# Proteins co-purifying with FLAG-tagged CT45 in human OVCAR5 ovarian cancer cells

CT45 is a small cancer/testis antigen with little known function. FLAG-tagged CT45 was expressed in OVCAR5 ovarian cancer cells and pulled down with anti-FLAG antibody, and the result was compared with pull-downs from cells expressing the FLAG tag alone. Protein phosphatase 4 (PP4), a serine/threonine phosphatase made of a catalytic subunit PPP4C and regulatory subunits, helps to switch off DNA damage signalling.

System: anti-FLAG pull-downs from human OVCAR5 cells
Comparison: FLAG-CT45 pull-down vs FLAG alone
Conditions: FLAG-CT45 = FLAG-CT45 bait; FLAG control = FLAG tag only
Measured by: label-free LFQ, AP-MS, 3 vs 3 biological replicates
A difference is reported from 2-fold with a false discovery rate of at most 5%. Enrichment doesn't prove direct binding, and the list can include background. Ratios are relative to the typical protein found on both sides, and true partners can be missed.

Of 885 proteins tested, 91 were enriched.

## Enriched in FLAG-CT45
PPP4R3A (Serine/threonine-protein phosphatase 4 regulatory subunit 3A) [Q6IN85]  430x
PPM1G (Protein phosphatase 1G) [O15355]  19x
CWC22 (Pre-mRNA-splicing factor CWC22 homolog) [Q9HCG8]  5.7x
TSR1 (Pre-rRNA-processing protein TSR1 homolog) [Q2NL82]  5.6x
PTCD3 (Small ribosomal subunit protein mS39) [Q96EY7]  5.4x
NOLC1 (Nucleolar and coiled-body phosphoprotein 1) [Q14978]  4.9x
RPSA (Small ribosomal subunit protein uS2) [P08865]  4.9x
NKAP/NKAPL (NF-kappa-B-activating protein) [Q8N5F7]  4.7x
RPS3 (Small ribosomal subunit protein uS3) [P23396]  4.4x
RPS2 (Small ribosomal subunit protein uS5) [P15880]  4.4x
MRPS18B (Small ribosomal subunit protein mS40) [Q9Y676]  4.3x
FTH1 (Ferritin heavy chain) [P02794]  4.1x
MRPS15 (Small ribosomal subunit protein uS15m) [P82914]  4x
MRPS5 (Small ribosomal subunit protein uS5m) [P82675]  4x
TCOF1 (Treacle protein) [Q13428]  4x
RPS28 (Small ribosomal subunit protein eS28) [P62857]  4x
RPS3A (Small ribosomal subunit protein eS1) [P61247]  4x
RPS9 (Small ribosomal subunit protein uS4) [P46781]  3.9x
DDX41 (Probable ATP-dependent RNA helicase DDX41) [Q9UJV9]  3.9x
RPS20 (Small ribosomal subunit protein uS10) [P60866]  3.9x
RPS14 (Small ribosomal subunit protein uS11) [P62263]  3.8x
PES1 (Pescadillo homolog) [O00541]  3.8x
RPS5 (Small ribosomal subunit protein uS7) [P46782]  3.8x
ZCCHC10 (Zinc finger CCHC domain-containing protein 10) [Q8TBK6]  3.8x
MRPS7 (Small ribosomal subunit protein uS7m) [Q9Y2R9]  3.6x
RPS24 (Small ribosomal subunit protein eS24) [P62847]  3.6x
RPS8 (Small ribosomal subunit protein eS8) [P62241]  3.6x
MRPS16 (Small ribosomal subunit protein bS16m) [Q9Y3D3]  3.6x
RPS25 (Small ribosomal subunit protein eS25) [P62851]  3.5x
RPS10/RPS10P5 (Small ribosomal subunit protein eS10) [P46783]  3.4x
RPS19 (Small ribosomal subunit protein eS19) [P39019]  3.4x
DHX57 (Putative ATP-dependent RNA helicase DHX57) [Q6P158]  3.3x
RPS16 (Small ribosomal subunit protein uS9) [P62249]  3.3x
RPS18 (Small ribosomal subunit protein uS13) [P62269]  3.3x
MRPS9 (Small ribosomal subunit protein uS9m) [P82933]  3.3x
RPS12 (Small ribosomal subunit protein eS12) [P25398]  3.3x
MRPS2 (Small ribosomal subunit protein uS2m) [Q9Y399]  3x
SSB (Lupus La protein) [P05455]  3x
RPL22 (Large ribosomal subunit protein eL22) [P35268]  3x
RPS15 (Small ribosomal subunit protein uS19) [P62841]  3x
MRPS22 (Small ribosomal subunit protein mS22) [P82650]  2.8x
EPB41L5 (Band 4.1-like protein 5) [Q9HCM4]  2.8x
MRPS34 (Small ribosomal subunit protein mS34) [P82930]  2.7x
RPS6 (Small ribosomal subunit protein eS6) [P62753]  2.7x
RPS17 (Small ribosomal subunit protein eS17) [P08708]  2.7x
MRPS6 (Small ribosomal subunit protein bS6m) [P82932]  2.6x
RPS4X (Small ribosomal subunit protein eS4, X isoform) [P62701]  2.6x
DIMT1 (Dimethyladenosine transferase) [Q9UNQ2]  2.6x
RPS15A (Small ribosomal subunit protein uS8) [P62244]  2.5x
RPS29 (Small ribosomal subunit protein uS14) [P62273]  2.5x
RMND5A (E3 ubiquitin-protein transferase RMND5A) [Q9H871]  2.4x
RPS13 (Small ribosomal subunit protein uS15) [P62277]  2.3x
FAU (Ubiquitin-like FUBI-ribosomal protein eS30 fusion protein) [P62861]  2.3x
MRPL24 (Large ribosomal subunit protein uL24m) [Q96A35]  2.3x
RANBP9 (Ran-binding protein 9) [Q96S59]  2.2x
RPS23 (Small ribosomal subunit protein uS12) [P62266]  2.2x
RPS26/RPS26P11 (Small ribosomal subunit protein eS26) [P62854]  2.2x
RPS11 (Small ribosomal subunit protein uS17) [P62280]  2.2x
ZRANB2 (Zinc finger Ran-binding domain-containing protein 2) [O95218]  2.1x
WDR26 (WD repeat-containing protein 26) [Q9H7D7]  2.1x
ARMC8 (Armadillo repeat-containing protein 8) [Q8IUR7]  2.1x
TOP1 (DNA topoisomerase 1) [P11387]  2x
RPS7 (Small ribosomal subunit protein eS7) [P62081]  2x

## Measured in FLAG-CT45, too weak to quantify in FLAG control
CT45A1/CT45A3/CT45A7/… (Cancer/testis antigen family 45 member A1) [Q5HYN5]  3/3 replicates
PPP4C (Serine/threonine-protein phosphatase 4 catalytic subunit) [P60510]  3/3 replicates
UBTF (Nucleolar transcription factor 1) [P17480]  3/3 replicates
PPP4R3B (Serine/threonine-protein phosphatase 4 regulatory subunit 3B) [Q5MIZ7]  3/3 replicates
VANGL1 (Vang-like protein 1) [Q8TAA9]  3/3 replicates
TRIM26 (Tripartite motif-containing protein 26) [Q12899]  3/3 replicates
OSBPL8 (Oxysterol-binding protein-related protein 8) [Q9BZF1]  3/3 replicates
MRPS23 (Small ribosomal subunit protein mS23) [Q9Y3D9]  3/3 replicates
MCM7 (DNA replication licensing factor MCM7) [P33993]  3/3 replicates
GSTP1 (Glutathione S-transferase P) [P09211]  3/3 replicates
DLAT (Dihydrolipoyllysine-residue acetyltransferase component of pyruvate dehydrogenase complex, mitochondrial) [P10515]  3/3 replicates
DAP3 (Small ribosomal subunit protein mS29) [P51398]  3/3 replicates
EIF5A/EIF5A2/EIF5AL1 (Eukaryotic translation initiation factor 5A-1) [P63241]  3/3 replicates
MRPL22 (Large ribosomal subunit protein uL22m) [Q9NWU5]  3/3 replicates
FTL (Ferritin light chain) [P02792]  3/3 replicates
ACTR1A/ACTR1B (Alpha-centractin) [P61163]  3/3 replicates
GLG1 (Golgi apparatus protein 1) [Q92896]  3/3 replicates
MRPL45 (Large ribosomal subunit protein mL45) [Q9BRJ2]  3/3 replicates
AGTPBP1 (Cytosolic carboxypeptidase 1) [Q9UPW5]  3/3 replicates
POP1 (Ribonucleases P/MRP protein subunit POP1) [Q99575]  3/3 replicates
MRPL44 (Large ribosomal subunit protein mL44) [Q9H9J2]  3/3 replicates
DDX28 (Probable ATP-dependent RNA helicase DDX28) [Q9NUL7]  3/3 replicates
DDX56 (Probable ATP-dependent RNA helicase DDX56) [Q9NY93]  3/3 replicates
CLK2 (Dual specificity protein kinase CLK2) [P49760]  3/3 replicates
YWHAG (14-3-3 protein gamma) [P61981]  3/3 replicates
MRPL55 (Large ribosomal subunit protein mL55) [Q7Z7F7]  3/3 replicates
PPIH (Peptidyl-prolyl cis-trans isomerase H) [O43447]  3/3 replicates
UQCR10 (Cytochrome b-c1 complex subunit 9) [Q9UDW1]  3/3 replicates

The PP4 catalytic subunit PPP4C and its regulatory subunits PPP4R3A and PPP4R3B are the most enriched partners of CT45, along with the phosphatase PPM1G. Many cytoplasmic and mitochondrial small ribosomal subunit proteins are moderately enriched; such proteins are frequent background in pull-downs.